== CIP29 (Cytokine induced protein 29 kDa) in Bos taurus ==

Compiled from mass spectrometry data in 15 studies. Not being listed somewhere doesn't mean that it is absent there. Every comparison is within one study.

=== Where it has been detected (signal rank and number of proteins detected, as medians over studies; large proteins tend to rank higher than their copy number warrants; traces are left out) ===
• testis [#360 of 4400 (1 study)]
• myoblasts [#380 of 4800 (1 study)]
• MDBK cells (Bos taurus with Caprine alphaherpesvirus 1) [#410 of 3100 (1 study)]
• MDBK cells [#430 of 3100 (1 study)]
• cumulus cells [#430 of 2100 (1 study)]
• granulosa cells [#620 of 4100 (1 study)]
• oocytes [#390 of 560 (1 study)]
• milk somatic cells [#700 of 1500 (1 study)]
• anterior pituitary [#1400 of 3800 (1 study)]
• corpus luteum [#1000 of 1700 (1 study)]
• rumen epithelium [#1300 of 3000 (1 study)]
• kidney [#1900 of 5200 (1 study)]
• endometrial epithelial cells [#1200 of 1700 (1 study)]
• blastocyst [#1300 of 2000 (1 study)]
• arcuate nucleus [#2100 of 4300 (1 study)]

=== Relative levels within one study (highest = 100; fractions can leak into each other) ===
• ovarian medulla decellularized extracellular matrix 100, endometrium decellularized extracellular matrix 68, oviduct decellularized extracellular matrix 64, ovarian cortex decellularized extracellular matrix 35

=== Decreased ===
• corpus luteum of German Fleckvieh dairy cows | pregnancy month >7 vs month 1-2 | 1.6x (n=8)

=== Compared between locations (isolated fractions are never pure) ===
• Bos taurus decellularized extracellular matrix | ovarian cortex vs ovarian medulla | 2.5x lower (n=10)